TJAP1 (Tight junction associated protein 1) in Sus scrofa

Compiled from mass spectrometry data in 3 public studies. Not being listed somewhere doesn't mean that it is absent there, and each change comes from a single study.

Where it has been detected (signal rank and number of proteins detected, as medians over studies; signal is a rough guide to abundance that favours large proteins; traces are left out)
• cecum: no. 1400 of 3500 (1 study)
• pancreas: no. 3100 of 6900 (1 study)
• pancreatic ductal organoids: no. 5800 of 8300 (1 study)